# Os07g0557700 – Os07g0557700 protein, Oryza sativa

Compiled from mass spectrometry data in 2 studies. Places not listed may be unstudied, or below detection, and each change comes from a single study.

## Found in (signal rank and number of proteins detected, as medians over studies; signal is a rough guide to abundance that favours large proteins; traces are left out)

seed: no. 1500 of 6000 (1 study)
shoot: no. 2000 of 4300 (1 study)
shoot (Oryza sativa with Rhizoctonia solani): no. 2000 of 4300 (1 study)
leaf: no. 3800 of 7800 (1 study)

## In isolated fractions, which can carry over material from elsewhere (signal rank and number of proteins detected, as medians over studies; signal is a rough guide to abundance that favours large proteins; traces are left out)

shoot, extracellular vesicles: no. 420 of 3900 (1 study)
shoot, extracellular vesicles (Oryza sativa with Rhizoctonia solani): no. 420 of 3300 (1 study)

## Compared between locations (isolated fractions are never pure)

seed vs leaf — Oryza sativa — 3.3x higher (n=3)